## Protein composition of purified native α-carboxysomes from Halothiobacillus neapolitanus

Carboxysomes are bacterial microcompartments in which a polyhedral protein shell encloses the CO2-fixing enzyme Rubisco together with carbonic anhydrase, concentrating CO2 around Rubisco. Here native α-carboxysomes were isolated from the sulfur-oxidizing chemoautotroph Halothiobacillus neapolitanus, grown on thiosulfate. Cells were lysed with lysozyme, glass beads and mild detergents, and the carboxysomes were purified by differential and sucrose-gradient ultracentrifugation.

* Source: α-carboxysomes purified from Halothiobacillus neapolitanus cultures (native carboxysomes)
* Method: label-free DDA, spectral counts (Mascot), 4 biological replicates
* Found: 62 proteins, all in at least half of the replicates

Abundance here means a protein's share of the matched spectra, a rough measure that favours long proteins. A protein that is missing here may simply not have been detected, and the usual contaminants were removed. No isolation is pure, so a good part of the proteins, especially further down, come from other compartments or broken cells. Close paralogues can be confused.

| Rank | Symbol | Accession | Description | Share (ppm) | Found in |
| --- | --- | --- | --- | --- | --- |
| 1 | cbbL | O85040 | Ribulose bisphosphate carboxylase large chain | 220000 | 4/4 |
| 2 | csoS2 | O85041 | Carboxysome assembly protein CsoS2B | 120000 | 4/4 |
| 3 | csoS1C | P45688 | Carboxysome shell protein CsoS1C | 92000 | 4/4 |
| 4 | csoS3 | O85042 | Carboxysome shell carbonic anhydrase | 82000 | 4/4 |
| 5 | Hneap_0910 | D0KZ80 | von Willebrand factor type A | 75000 | 4/4 |
| 6 | cbbS | P45686 | Ribulose bisphosphate carboxylase small subunit | 42000 | 4/4 |
| 7 | Hneap_0905 | D0KZ75 | CbbQ/NirQ/NorQ domain protein | 32000 | 4/4 |
| 8 | csoS1D | D0KZ73 | Carboxysome shell protein CsoS1D | 23000 | 4/4 |
| 9 | csoS1B | P45690 | Carboxysome shell protein CsoS1B | 22000 | 4/4 |
| 10 | cysN | D0L0V6 | Sulfate adenylyltransferase subunit 1 | 20000 | 3/4 |
| 11 | Hneap_0961 | D0KZC6 | Alpha/beta superfamily hydrolase/acyltransferase | 14000 | 4/4 |
| 12 | Hneap_2175 | D0KW88 | Redoxin domain protein | 13000 | 4/4 |
| 13 | tuf | D0KXF8 | Elongation factor Tu | 11000 | 3/4 |
| 14 | Hneap_0883 | D0KZ53 | Diguanylate phosphodiesterase | 10000 | 3/4 |
| 15 | Hneap_0587 | D0KYB7 | Oxidoreductase molybdopterin binding protein | 10000 | 4/4 |
| 16 | mcdA | D0KZ82 | Maintenance of carboxysome distribution protein A | 10000 | 3/4 |
| 17 | Hneap_1330 | D0L0E2 | 30S ribosomal protein S1 | 9900 | 3/4 |
| 18 | rplN | D0KXI2 | 50S ribosomal protein L14 | 9600 | 4/4 |
| 19 | rpsC | D0KXH8 | 30S ribosomal protein S3 | 9200 | 4/4 |
| 20 | Hneap_0958 | D0KZC3 | KR domain protein | 9100 | 2/4 |
| 21 | rplB | D0KXH5 | 50S ribosomal protein L2 | 8800 | 4/4 |
| 22 | Hneap_2321 | D0KX11 | dITP/XTP pyrophosphatase | 8700 | 4/4 |
| 23 | rpsG | D0KXG8 | 30S ribosomal protein S7 | 8700 | 4/4 |
| 24 | rplI | D0L0J2 | 50S ribosomal protein L9 | 7800 | 4/4 |
| 25 | Hneap_0596 | D0KYC6 | FAD-dependent pyridine nucleotide-disulphide oxidoreductase | 7800 | 4/4 |
| 26 | Hneap_1555 | D0L112 | Calcium/calmodulin dependent protein kinase II association-domain protein | 7800 | 4/4 |
| 27 | ilvD | D0KZW4 | Dihydroxy-acid dehydratase | 6800 | 2/4 |
| 28 | Hneap_0622 | D0KYF2 | Flagellin | 6200 | 2/4 |
| 29 | rplO | D0KXJ1 | 50S ribosomal protein L15 | 5900 | 3/4 |
| 30 | rpsD | D0KXN6 | 30S ribosomal protein S4 | 5900 | 3/4 |
| 31 | Hneap_1800 | D0L1Q0 | FAD:protein FMN transferase | 5400 | 3/4 |
| 32 | rpsE | D0KXI9 | 30S ribosomal protein S5 | 5200 | 4/4 |
| 33 | rpoA | D0KXN7 | DNA-directed RNA polymerase subunit alpha | 5100 | 4/4 |
| 34 | rplF | D0KXI7 | 50S ribosomal protein L6 | 5100 | 3/4 |
| 35 | rpsL | D0KXG7 | 30S ribosomal protein S12 | 4900 | 4/4 |
| 36 | rpsM | D0KXJ3 | 30S ribosomal protein S13 | 4200 | 2/4 |
| 37 | metE | D0KYH2 | 5-methyltetrahydropteroyltriglutamate--homocysteine methyltransferase | 4200 | 2/4 |
| 38 | rplD | D0KXH3 | 50S ribosomal protein L4 | 4100 | 4/4 |
| 39 | rplE | D0KXI4 | 50S ribosomal protein L5 | 4100 | 4/4 |
| 40 | Hneap_2073 | D0KVR1 | Sulphur oxidation protein SoxZ | 4100 | 4/4 |
| 41 | Hneap_1906 | D0L205 | Rhodanese domain protein | 4100 | 4/4 |
| 42 | csoS4B | O85044 | Carboxysome shell vertex protein CsoS4B | 4100 | 4/4 |
| 43 | Hneap_1701 | D0L1F3 | Alkylhydroperoxidase like protein, AhpD family | 3800 | 3/4 |
| 44 | rplV | D0KXH7 | 50S ribosomal protein L22 | 3800 | 3/4 |
| 45 | Hneap_2072 | D0KVR0 | Sulfur oxidation protein SoxY-like protein | 3800 | 3/4 |
| 46 | rpsB | D0L0R3 | 30S ribosomal protein S2 | 3700 | 3/4 |
| 47 | Hneap_1194 | D0L007 | FeS assembly protein SufD | 2300 | 2/4 |
| 48 | Hneap_1056 | D0KZL9 | Peroxiredoxin | 2300 | 2/4 |
| 49 | Hneap_0097 | D0KWG5 | Uncharacterized protein | 1800 | 2/4 |
| 50 | Hneap_0521 | D0KY52 | TonB-dependent receptor | 1800 | 2/4 |
| 51 | rpsI | D0KVN4 | 30S ribosomal protein S9 | 1500 | 2/4 |
| 52 | Hneap_0518 | D0KY49 | CheA signal transduction histidine kinase | 1400 | 2/4 |
| 53 | efp | D0KY96 | Elongation factor P | 1400 | 2/4 |
| 54 | Hneap_1149 | D0KZW2 | Glutaredoxin | 1400 | 2/4 |
| 55 | ispH | D0KWE1 | 4-hydroxy-3-methylbut-2-enyl diphosphate reductase | 1400 | 2/4 |
| 56 | rplJ | D0KXG3 | 50S ribosomal protein L10 | 1400 | 2/4 |
| 57 | rplQ | D0KXN8 | 50S ribosomal protein L17 | 1400 | 2/4 |
| 58 | groL | D0KYF0 | 60 kDa chaperonin | 1400 | 2/4 |
| 59 | Hneap_0956 | D0KZC1 | (2E)-enoyl-[ACP] glycyltransferase | 1400 | 2/4 |
| 60 | Hneap_0959 | D0KZC4 | AMP-dependent synthetase and ligase | 1400 | 2/4 |
| 61 | tsf | D0L0R2 | Elongation factor Ts | 1400 | 2/4 |
| 62 | Hneap_1984 | D0KVH6 | Porin Gram-negative type | 1400 | 2/4 |

The most abundant proteins are the core carboxysome components: the Rubisco large and small chains, the scaffolding protein CsoS2, the shell proteins CsoS1B, CsoS1C and CsoS1D, the shell carbonic anhydrase, and a CbbQ-family protein and a von Willebrand factor A domain protein encoded near the carboxysome genes. Ribosomal proteins, elongation factor Tu and sulfur-oxidation proteins also appear at lower levels. These most likely come from cytoplasmic material that co-sediments in the sucrose gradient rather than from the carboxysome itself. Values are each protein's share of the spectral counts in the sample, not absolute amounts.